**FAM98B – Family with sequence similarity 98 member B in Equus caballus**

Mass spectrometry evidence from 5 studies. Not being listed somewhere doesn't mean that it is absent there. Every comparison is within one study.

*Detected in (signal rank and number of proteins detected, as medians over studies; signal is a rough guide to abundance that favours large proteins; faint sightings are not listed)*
- myofibroblasts; no. 1500 of 3200 (1 study)
- articular cartilage; no. 1600 of 3000 (1 study)
- endometrium; no. 1400 of 2000 (1 study)
- right ventricle; no. 2300 of 4600 (1 study)
- superficial digital flexor tendon; no. 2400 of 4600 (1 study)
- left ventricle; no. 2600 of 4500 (1 study)
- left atrium; no. 2600 of 4500 (1 study)
- right atrium; no. 2900 of 4800 (1 study)
- deep digital flexor tendon; no. 2700 of 3900 (1 study)